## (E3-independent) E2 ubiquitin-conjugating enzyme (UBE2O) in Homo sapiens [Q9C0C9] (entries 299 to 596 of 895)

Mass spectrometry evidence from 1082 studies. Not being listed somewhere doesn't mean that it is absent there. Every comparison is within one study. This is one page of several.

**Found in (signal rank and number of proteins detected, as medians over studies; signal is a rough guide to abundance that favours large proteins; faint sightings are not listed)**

- iPSC-derived cardiac cells: no. 1900 of 6800 (1 study)
- HepAD38 cells: no. 1600 of 4400 (1 study)
- KARPAS-45 cells: no. 1400 of 3400 (1 study)
- UPMM3 cells: no. 1300 of 3200 (1 study)
- A549-ACE2 cells (Homo sapiens with Severe acute respiratory syndrome-related coronavirus): no. 1800 of 5700 (1 study)
- NB4 cells: no. 1700 of 4900 (2 studies, 1500 to 1800)
- hematopoietic stem cells: no. 1400 of 3500 (1 study)
- iPSC-derived dopaminergic neurons: no. 2200 of 8800 (1 study)
- glioblastoma cells: no. 1900 of 6400 (5 studies, 880 to 2800)
- urothelial tumoroids: no. 1500 of 3800 (1 study)
- fibroblasts: no. 2000 of 6800 (5 studies, 790 to 4600)
- HepG2 cells: no. 1800 of 6000 (20 studies, middle half 1400 to 2400)
- PLB-985 cells: no. 1800 of 5900 (1 study)
- medulla oblongata: no. 1300 of 2900 (1 study)
- MFM223 and MDA-MB-231 cells: no. 2000 of 6900 (1 study)
- neural stem cells: no. 2200 of 8400 (2 studies, 1600 to 2800)
- cerebellum: no. 1500 of 3700 (5 studies, 1300 to 1800)
- KM12L4a cells: no. 1800 of 5600 (1 study)
- brain: no. 1600 of 4500 (4 studies, 1200 to 1700)
- A549 cells (Homo sapiens with Human adenovirus C serotype 5): no. 1800 of 5600 (1 study)
- SKOV3-IP1 cells: no. 1900 of 6300 (1 study)
- NBL-S cells: no. 1500 of 3900 (1 study)
- LP-1 cells: no. 2200 of 8100 (1 study)
- epithelial cells: no. 1300 of 2900 (1 study)
- MEG-01 cells: no. 2100 of 7300 (2 studies, 1800 to 2400)
- liver sinusoidal endothelial cells: no. 2000 of 6800 (1 study)
- MRC-5 cells: no. 1700 of 4700 (2 studies, 1400 to 2000)
- SK-N-SH cells (Homo sapiens with Severe acute respiratory syndrome coronavirus 2): no. 1700 of 4600 (1 study)
- DAOY cells: no. 1900 of 5900 (2 studies, 1700 to 2100)
- SUM159PT cells: no. 1800 of 5600 (5 studies, 560 to 3300)
- NCI-H1975 cells: no. 1800 of 5500 (2 studies, 1200 to 2400)
- Merkel cell carcinoma xenograft tumor (Homo sapiens with Mus musculus): no. 2600 of 11000 (1 study)
- DU145 cells: no. 2000 of 6200 (2 studies, 1400 to 2500)
- medulloblastoma tumor: no. 2300 of 8300 (1 study)
- brainstem: no. 1600 of 4000 (1 study)
- SNU-387 cells: no. 2000 of 6300 (2 studies, 820 to 3100)
- EOL-1 cells: no. 1900 of 5900 (1 study)
- A431/CCKBR cells: no. 1500 of 3500 (1 study)
- trophoblast stem cells: no. 1800 of 5200 (2 studies, 1300 to 2300)
- SKM-1 cells: no. 2000 of 6000 (1 study)
- HD-MB03 cells: no. 1700 of 4300 (2 studies, 1300 to 2000)
- T24 cells: no. 2200 of 7700 (2 studies, 1800 to 2600)
- heart left ventricle: no. 2100 of 6800 (2 studies, 1800 to 2400)
- 22Rv1 cells: no. 1800 of 5200 (7 studies, 1400 to 2800)
- A375 cells: no. 2000 of 6000 (13 studies, middle half 1800 to 2200)
- ML-2 cells: no. 1900 of 5800 (1 study)
- PANC-1 and stellate cell co-culture: no. 1200 of 2200 (1 study)
- Hep3B2.1-7 cells: no. 2100 of 6600 (1 study)
- Huh7 cells (Homo sapiens with Severe acute respiratory syndrome coronavirus 2): no. 2000 of 5900 (2 studies, 1300 to 2600)
- coronary artery smooth muscle cells: no. 1600 of 4000 (1 study)
- H1792 cells: no. 1400 of 2900 (1 study)
- HEK293A cells: no. 1700 of 4400 (1 study)
- stem cell-derived cardiomyocyte aggregates: no. 1600 of 4000 (1 study)
- ABC-1 cells: no. 1500 of 3300 (1 study)
- SK-MEL-239 cells: no. 1800 of 4700 (1 study)
- colon goblet cells: no. 2100 of 6800 (1 study)
- UM-UC-3 cells: no. 1700 of 4100 (2 studies, 1500 to 1800)
- MCF10A cells: no. 2100 of 6400 (6 studies, 520 to 2400)
- sensorimotor cortex: no. 1500 of 3200 (1 study)
- SK-N-BE(2)-C cells: no. 1800 of 4700 (1 study)
- lung microvascular endothelial cells: no. 1800 of 4600 (1 study)
- T cells: no. 1600 of 4000 (5 studies, 1100 to 2100)
- glioblastoma tumor: no. 1500 of 3100 (1 study)
- MM.1S cells: no. 2000 of 5600 (8 studies, middle half 1700 to 2200)
- mural thrombus: no. 1100 of 1700 (1 study)
- HT-1080 cells: no. 2100 of 6600 (4 studies, 1300 to 2400)
- urothelial tumor cells: no. 1600 of 3700 (1 study)
- cancer-associated fibroblasts: no. 2200 of 6700 (2 studies, 1300 to 3000)
- SW480 and SW620 cells: no. 1600 of 3700 (1 study)
- drain fluid: no. 1000 of 1500 (1 study)
- substantia nigra: no. 1900 of 5000 (2 studies, 1800 to 1900)
- T47D cells: no. 1900 of 5200 (6 studies, 420 to 2200)
- endothelial cells: no. 1700 of 4300 (1 study)
- mammary xenograft tumor (Homo sapiens with Mus musculus): no. 2400 of 8100 (1 study)
- memory T cells: no. 2000 of 5500 (1 study)
- RD cells: no. 2300 of 7700 (2 studies, 1300 to 3400)
- H441 cells: no. 2300 of 7700 (2 studies, 2100 to 2600)
- MDA-MB-231 cells: no. 1900 of 4900 (30 studies, middle half 1500 to 2200)
- HFF-1 cells: no. 2300 of 7200 (2 studies, 2000 to 2600)
- differentiated neural progenitor cells: no. 2100 of 5900 (1 study)
- SW480 cells: no. 2200 of 6700 (8 studies, middle half 1700 to 2800)
- EBC-1 cells: no. 2200 of 7100 (1 study)
- articular chondrocytes: no. 2300 of 7200 (1 study)
- iPSC-derived cardiomyocyte differentiation culture: no. 1800 of 4400 (1 study)
- middle temporal gyrus: no. 1500 of 3200 (1 study)
- Burkitt lymphoma tumor: no. 1900 of 4900 (1 study)
- THP-1 cells: no. 2100 of 5900 (12 studies, middle half 1600 to 2700)
- bronchial epithelial cells: no. 2000 of 5500 (1 study)
- tumor: no. 2100 of 6200 (1 study)
- amygdala: no. 1100 of 1700 (1 study)
- RKO cells: no. 2000 of 5600 (8 studies, middle half 1800 to 2300)
- pancreatic stellate cells: no. 1800 of 4200 (1 study)
- tumor pericytes: no. 2000 of 5600 (1 study)
- IMR-32 cells: no. 1500 of 3200 (1 study)
- bronchial epithelial cells (Homo sapiens with Severe acute respiratory syndrome-related coronavirus): no. 2000 of 5400 (1 study)
- chronic lymphocytic leukemia cells: no. 1700 of 3800 (3 studies, 1100 to 2900)
- N/TERT keratinocytes: no. 1900 of 4700 (1 study)
- CD4+CCR6+ T cells: no. 1900 of 5000 (1 study)
- LX-2 cells: no. 2400 of 7300 (2 studies, 2300 to 2400)
- DLD-1 cells: no. 2100 of 5600 (6 studies, 1200 to 2500)
- HUVEC: no. 2200 of 6500 (5 studies, 1700 to 3600)
- dentate gyrus: no. 1900 of 4900 (1 study)
- EA.hy926 cells: no. 2500 of 7900 (2 studies, 2300 to 2600)
- naive T cells: no. 2000 of 5400 (1 study)
- NCI-H838 cells: no. 1600 of 3100 (1 study)
- WM-266-4 cells: no. 1400 of 2500 (1 study)
- KM12C cells: no. 2300 of 6800 (1 study)
- A1847 cells: no. 1900 of 4400 (1 study)
- high-grade glioma: no. 1900 of 4600 (1 study)
- cholangiocytes: no. 2400 of 7500 (1 study)
- SK-N-SH cells (Homo sapiens with Japanese encephalitis virus): no. 1600 of 3200 (1 study)
- OKF6/TERT1 cells: no. 1800 of 4100 (1 study)
- HMC3 cells: no. 2500 of 8100 (2 studies, 940 to 4100)
- MV4-11 cells: no. 2300 of 6700 (5 studies, 1700 to 4100)
- Flp-In T-REx 293 cells: no. 2600 of 8300 (1 study)
- A431 cells: no. 2500 of 8000 (2 studies, 1900 to 3200)
- HPB-ALL cells: no. 1600 of 3200 (1 study)
- C-28/I2 cells: no. 1800 of 3800 (1 study)
- H460 cells: no. 2300 of 6500 (1 study)
- bronchial epithelial cells (Homo sapiens with Severe acute respiratory syndrome coronavirus 2): no. 2100 of 5400 (1 study)
- Caki-1 cells: no. 1600 of 3400 (1 study)
- breast tumor: no. 2100 of 5400 (2 studies, 1600 to 2600)
- ARPE-19 cells: no. 2300 of 6600 (2 studies, 2100 to 2600)
- SK-MEL-147 cells: no. 2600 of 8000 (1 study)
- HCT-15 cells: no. 2200 of 5900 (2 studies, 1500 to 2900)
- right atrium: no. 2100 of 5200 (2 studies, 1900 to 2300)
- synovial membrane: no. 2400 of 7000 (1 study)
- lung tumor: no. 2000 of 4700 (3 studies, 1200 to 2400)
- skeletal muscle fibers: no. 1500 of 2800 (2 studies)
- prostate cancer cells: no. 2400 of 7100 (3 studies, 980 to 4000)
- WaGa cells (Homo sapiens with Merkel cell polyomavirus): no. 1900 of 4200 (1 study)
- luminal progenitor cells: no. 2200 of 5800 (1 study)
- PNT1A cells: no. 2100 of 5300 (1 study)
- AML cells: no. 2200 of 5800 (4 studies, 1200 to 2300)
- BT-20 cells: no. 2300 of 6000 (2 studies, 1800 to 2700)
- HPNE cells: no. 2000 of 4900 (1 study)
- HK-2 cells (Homo sapiens with Severe acute respiratory syndrome coronavirus 2): no. 1900 of 4300 (1 study)
- dermal microvascular endothelial cells: no. 2400 of 6700 (2 studies, 2000 to 2800)
- intestinal organoid monolayers (Homo sapiens with microbial community): no. 2300 of 6300 (1 study)
- BLM cells: no. 2600 of 7700 (1 study)
- pericytes (Homo sapiens with Human immunodeficiency virus 1 with Severe acute respiratory syndrome coronavirus 2): no. 2400 of 6500 (1 study)
- HEK293T cells (Homo sapiens with Severe acute respiratory syndrome coronavirus 2): no. 2100 of 5200 (1 study)
- skeletal muscle: no. 2000 of 4400 (4 studies, 990 to 2700)
- ERα-CALUX cells: no. 2000 of 4700 (1 study)
- pericytes (Homo sapiens with Severe acute respiratory syndrome coronavirus 2): no. 2400 of 6500 (1 study)
- HPAC cells: no. 2300 of 6100 (1 study)
- VCaP cells: no. 2400 of 6300 (2 studies, 1500 to 3200)
- H4 neuroglioma cells: no. 1800 of 3500 (1 study)
- pancreatic duct-like organoids: no. 2200 of 5200 (2 studies, 1700 to 2600)
- peripheral blood AML blasts: no. 2200 of 5500 (1 study)
- dental pulp stem cells: no. 2000 of 4400 (1 study)
- left atrium: no. 2200 of 5300 (1 study)
- olfactory bulb: no. 1700 of 3000 (2 studies, 1300 to 2000)
- OE33 cells: no. 2000 of 4600 (2 studies, 1900 to 2100)
- Caco-2 cells (Homo sapiens with Severe acute respiratory syndrome coronavirus 2): no. 2100 of 5100 (4 studies, 1200 to 2900)
- double-positive cells: no. 2300 of 5800 (1 study)
- SK-N-SH cells (Homo sapiens with West Nile virus): no. 1700 of 3200 (1 study)
- pericytes: no. 2400 of 6500 (1 study)
- pancreatic islets: no. 2100 of 4700 (3 studies, 1400 to 2800)
- soleus muscle: no. 2100 of 4700 (2 studies, 1900 to 2200)
- prostate tumor orthograft (Homo sapiens with Mus musculus): no. 1600 of 3000 (1 study)
- Caco-2 cells: no. 2200 of 5200 (5 studies, 84 to 2800)
- brainstem organoids: no. 1700 of 3000 (1 study)
- neurons: no. 2300 of 5800 (1 study)
- iPSC-derived macrophages: no. 2600 of 7200 (2 studies, 1500 to 3800)
- epidermis of skin equivalent: no. 1900 of 3700 (1 study)
- RCC4 cells: no. 2500 of 6300 (1 study)
- brain microvascular endothelial cells: no. 2200 of 4900 (5 studies, 1900 to 3200)
- SiHa cells (Homo sapiens with Human papillomavirus type 16): no. 1900 of 3900 (1 study)
- 143B cells: no. 2100 of 4500 (1 study)
- TIG-3 cells: no. 2500 of 6700 (1 study)
- A2780 cells: no. 2700 of 7300 (3 studies, 400 to 3200)
- iPSC-derived cardiomyocytes: no. 2400 of 6100 (6 studies, 1500 to 4000)
- UPMM2 cells: no. 1700 of 3000 (1 study)
- SK-N-SH cells: no. 1800 of 3300 (1 study)
- left ventricle myocardium: no. 1600 of 2700 (2 studies, 1600 to 1700)
- left ventricle: no. 2500 of 6200 (3 studies, 2300 to 3300)
- ACH-3P cells: no. 1600 of 2600 (1 study)
- Panc-1 cells: no. 2500 of 6200 (6 studies, 1100 to 3000)
- OVSAHO cells: no. 2200 of 5000 (1 study)
- interventricular septum: no. 2400 of 5400 (1 study)
- dermal lymphatic endothelial cells: no. 2200 of 4600 (1 study)
- H226 cells: no. 1800 of 3100 (1 study)
- peripheral blood leukemia cells: no. 2400 of 5600 (3 studies, 2400 to 2700)
- coronary artery endothelial cells: no. 2200 of 4800 (2 studies, 2100 to 2400)
- RPE1 cells: no. 2300 of 5100 (2 studies, 1800 to 2800)
- iPSC-derived podocytes: no. 1900 of 3400 (1 study)
- myotubes: no. 2200 of 4800 (1 study)
- subcutaneous adipose tissue: no. 2300 of 4800 (2 studies, 1300 to 3200)
- SK-OV-3 cells: no. 2000 of 3900 (3 studies, 1800 to 2100)
- C1R cells: no. 1600 of 2200 (1 study)
- RPTEC/TERT1 cells: no. 2100 of 4000 (1 study)
- CD8+ T cells: no. 1800 of 2900 (1 study)
- BT40 cells: no. 2200 of 4600 (1 study)
- SW1463 cells: no. 3100 of 8600 (1 study)
- WM239A cells: no. 2800 of 7200 (1 study)
- AC16 cells: no. 2700 of 6500 (2 studies, 2300 to 3000)
- cardiac organoids: no. 2400 of 5100 (2 studies, 2100 to 2600)
- aortic smooth muscle cells: no. 2400 of 5300 (1 study)
- AML blasts: no. 2400 of 5000 (1 study)
- diffuse intrinsic pontine glioma cells: no. 1700 of 2600 (1 study)
- pancreatic tumor: no. 3000 of 8200 (2 studies, 2300 to 3800)
- low-density neutrophils: no. 1900 of 3200 (1 study)
- pancreatic cancer cells: no. 2700 of 6300 (3 studies, 1800 to 2700)
- granulosa cells: no. 2600 of 5700 (1 study)
- skin: no. 2300 of 4700 (5 studies, 830 to 3400)
- blastocyst: no. 2600 of 5800 (1 study)
- NCI-H1650 cells: no. 2000 of 3300 (1 study)
- QH cells: no. 2000 of 3500 (1 study)
- colon: no. 2400 of 4800 (3 studies, 1600 to 3000)
- KM12SM cells: no. 2800 of 6700 (1 study)
- skin fibroblasts: no. 2200 of 4100 (7 studies, 820 to 2600)
- A375R cells: no. 2600 of 5600 (1 study)
- blood neutrophils: no. 2200 of 4000 (3 studies, 1300 to 2400)
- right ventricle myocardium: no. 1800 of 2600 (1 study)
- CD34+ bone marrow cells: no. 2200 of 4100 (1 study)
- cultured adipocytes: no. 2700 of 6000 (1 study)
- KGN cells: no. 2100 of 3800 (2 studies, 1900 to 2300)
- enteroids: no. 2700 of 6300 (1 study)
- organotypic epidermis: no. 2800 of 6700 (1 study)
- PeTa cells: no. 2100 of 3700 (1 study)
- MDA-MB-415 cells: no. 2200 of 4000 (1 study)
- aortic endothelial cells: no. 3200 of 8600 (1 study)
- blood outgrowth endothelial cells: no. 3200 of 8300 (1 study)
- kidney: no. 2400 of 4700 (2 studies, 1700 to 3100)
- fibroblasts (Homo sapiens with Human betaherpesvirus 5): no. 2900 of 6900 (1 study)
- stratum corneum: no. 2100 of 3500 (1 study)
- LM3 cells: no. 2600 of 5300 (1 study)
- keratinocytes: no. 2300 of 4300 (3 studies, 1900 to 2900)
- THP-1 cells (Homo sapiens with Semliki Forest virus): no. 2500 of 4900 (1 study)
- iPSC-derived microglia: no. 2900 of 6700 (2 studies, 2700 to 3100)
- kidney organoids: no. 2100 of 3500 (1 study)
- brain endothelial cells: no. 3300 of 8500 (1 study)
- skin tumor: no. 2900 of 6500 (1 study)
- EGI-1 cells: no. 2700 of 5800 (1 study)
- gastric cancer cell lines: no. 3100 of 7500 (1 study)
- iPSC-derived midbrain dopaminergic neurons: no. 3000 of 6800 (2 studies, 2900 to 3000)
- lung endothelial cells: no. 3300 of 8500 (1 study)
- JSQ-3 cells: no. 2100 of 3300 (1 study)
- H1975 cells: no. 2000 of 3000 (1 study)
- cardiac endothelial cells: no. 3300 of 8400 (1 study)
- patient-derived tumoroids: no. 2900 of 6600 (1 study)
- neuroepithelial stem cells: no. 2100 of 3200 (1 study)
- sonicate fluid: no. 1900 of 2700 (1 study)
- OMM2.5 cells: no. 2100 of 3400 (1 study)
- iPSC-derived midbrain progenitor cells: no. 3000 of 6700 (1 study)
- HLE-B3 cells: no. 2500 of 4600 (1 study)
- ACHN cells: no. 2100 of 3400 (1 study)
- NCI-H2030 cells: no. 2800 of 5600 (2 studies, 2600 to 2900)
- MUTZ-3 cells: no. 2400 of 4200 (1 study)
- pancreas: no. 2900 of 6200 (3 studies, 1400 to 2900)
- intermediate monocytes: no. 2400 of 4100 (1 study)
- metastatic pancreatic ductal adenocarcinoma tumor: no. 3100 of 7000 (1 study)
- bronchoalveolar lavage fluid: no. 2500 of 4600 (1 study)
- pheochromocytoma cells: no. 2200 of 3600 (1 study)
- umbilical vein endothelial cells: no. 2900 of 5900 (3 studies, 1100 to 3200)
- JHOC-5 cells: no. 3100 of 6900 (2 studies, 2600 to 3600)
- kidney endothelial cells: no. 3500 of 8500 (1 study)
- ovarian tumor: no. 3200 of 7300 (3 studies, 2500 to 3600)
- prostate: no. 2600 of 4700 (2 studies, 1300 to 3900)
- liver endothelial cells: no. 3500 of 8400 (1 study)
- SCC13 cells: no. 2500 of 4400 (1 study)
- esophagus: no. 2900 of 5800 (3 studies, 2300 to 3600)
- skeletal muscle myotubes: no. 2200 of 3300 (1 study)
- SK-MEL-2 cells: no. 3100 of 6600 (1 study)
- KM12 cells: no. 2800 of 5500 (2 studies, 1900 to 3800)
- AGS cells: no. 2800 of 5300 (3 studies, 830 to 3400)
- HPAF-II cells: no. 2700 of 4900 (1 study)
- carotid atherosclerotic plaque: no. 2500 of 4400 (1 study)
- peripheral blood leukocytes: no. 2400 of 4100 (1 study)
- regulatory T cells: no. 2100 of 3100 (1 study)
- bone marrow mesenchymal stromal cells: no. 2900 of 5800 (1 study)
- mature monocyte-derived dendritic cells (Homo sapiens with human herpesvirus 2): no. 2400 of 3800 (1 study)
- THP-1 macrophages: no. 2900 of 5600 (4 studies, 1300 to 3500)
- synovial fibroblasts: no. 3000 of 6000 (1 study)
- glioblastoma stem cells: no. 2300 of 3400 (1 study)
- IGROV1 cells: no. 2800 of 5200 (1 study)
- monocytes: no. 2300 of 3400 (2 studies, 2000 to 2600)
- NCI-H292 cells: no. 3000 of 6000 (1 study)
- limbal epithelial stem cells: no. 2500 of 4100 (1 study)
- dermal fibroblasts: no. 3000 of 5800 (6 studies, 1400 to 3300)
- mature monocyte-derived dendritic cells: no. 2400 of 3800 (1 study)
- activated CD4+ T cells: no. 2300 of 3400 (1 study)
- hepatic stellate cells: no. 3200 of 6400 (1 study)
- ES-2 cells: no. 2700 of 4800 (1 study)
- AMO-1 cells: no. 2900 of 5300 (1 study)
- jejunal enteroids: no. 3300 of 6700 (1 study)
- kidney cortex: no. 3100 of 6200 (1 study)
- valve interstitial cells: no. 3500 of 7600 (1 study)
- iPSC-derived astrocytes: no. 3400 of 6900 (2 studies, 3300 to 3400)
- Calu-3 cells (Homo sapiens with Severe acute respiratory syndrome coronavirus 2): no. 3500 of 7400 (3 studies, 2100 to 3700)
- mobilized peripheral blood CD34+ cells: no. 3700 of 8300 (1 study)
- low-grade serous ovarian carcinoma cell lines: no. 3000 of 5500 (1 study)
- stem cell-derived islets: no. 2800 of 4700 (1 study)
- AsPC-1 cells: no. 3000 of 5300 (2 studies, 2600 to 3300)
- colon mucosa: no. 2800 of 4600 (2 studies, 2700 to 2800)
- bone marrow mesenchymal progenitor cells: no. 2400 of 3500 (1 study)
- breast: no. 3300 of 6600 (2 studies, 2000 to 4700)